# BoLA MHC class I antigen, Bos taurus

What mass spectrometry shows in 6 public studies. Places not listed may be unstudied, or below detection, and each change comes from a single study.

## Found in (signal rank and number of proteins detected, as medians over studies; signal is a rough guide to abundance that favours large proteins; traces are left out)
  milk (Bos mutus with Bos taurus): #240 of 410 (1 study)
  MDBK cells (Bos taurus with Caprine alphaherpesvirus 1): #850 of 3100 (1 study)
  sperm: #720 of 1700 (1 study)
  milk somatic cells: #680 of 1500 (1 study)
  MDBK cells: #1000 of 3100 (1 study)
  testis: #1900 of 4400 (1 study)

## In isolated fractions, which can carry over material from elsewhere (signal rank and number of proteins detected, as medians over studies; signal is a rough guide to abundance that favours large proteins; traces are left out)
  blood serum, filter-retained particles: #92 of 1100 (1 study)